## SLC45A2 Solute carrier family 45 member 2 in Sus scrofa

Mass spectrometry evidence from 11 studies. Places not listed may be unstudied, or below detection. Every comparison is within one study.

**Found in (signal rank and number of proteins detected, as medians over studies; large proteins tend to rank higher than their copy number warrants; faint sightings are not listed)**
* heart left ventricle [#700 of 3500 (1 study)]
* liver [#1100 of 3700 (2 studies, 580 to 1600)]
* heart [#970 of 2400 (1 study)]
* kidney [#1700 of 3300 (1 study)]
* granulosa cells [#2200 of 3100 (1 study)]
* jejunum [#2400 of 3500 (1 study)]
* longissimus dorsi muscle [#3200 of 5100 (1 study)]
* pancreas [#3500 of 6000 (1 study)]
* endometrium [#3500 of 5100 (1 study)]

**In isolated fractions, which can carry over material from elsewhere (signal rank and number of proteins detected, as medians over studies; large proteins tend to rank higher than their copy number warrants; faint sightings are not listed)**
* liver, cytosol [#370 of 1300 (1 study)]